== Phospholipid-transporting ATPase accessory subunit ivn1 (ivn1), Schizosaccharomyces pombe ==

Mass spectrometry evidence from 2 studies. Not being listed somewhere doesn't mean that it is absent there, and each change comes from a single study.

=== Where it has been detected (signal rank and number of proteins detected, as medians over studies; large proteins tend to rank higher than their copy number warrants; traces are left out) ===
cultured cells  rank 2400 of 3600 (1 study)

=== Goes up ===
fission yeast p41-nmt1:slp1 cells grown in EMM; thiamine (5 h, slp1 repression) vs 0 h: 1.5x (n=4)
fission yeast p41-nmt1:slp1 cells grown in EMM; thiamine (6 h, slp1 repression) vs 0 h: 1.9x (n=4)